== 60S ribosomal protein L1, putative (PF3D7_1441200), Plasmodium falciparum ==

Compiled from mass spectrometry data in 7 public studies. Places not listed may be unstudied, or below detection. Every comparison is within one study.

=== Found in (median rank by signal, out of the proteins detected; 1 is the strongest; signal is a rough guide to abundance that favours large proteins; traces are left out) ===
• asexual blood stage (Plasmodium falciparum with Homo sapiens) | rank 100 of 5900 (1 study)
• gametocytes | rank 130 of 4300 (1 study)
• stage V gametocytes | rank 120 of 2300 (1 study)
• cultured cells (Plasmodium falciparum with Homo sapiens) | rank 170 of 2500 (1 study)
• cultured cells | rank 220 of 3500 (3 studies, 37 to 470)

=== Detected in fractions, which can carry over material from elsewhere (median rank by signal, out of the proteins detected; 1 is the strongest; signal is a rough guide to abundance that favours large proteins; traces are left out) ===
• gametocytes, 35-45% sucrose fraction | rank 260 of 1700 (1 study)
• gametocytes, 45-60% sucrose fraction | rank 310 of 1700 (1 study)
• gametocytes, 25-35% sucrose fraction | rank 360 of 1600 (1 study)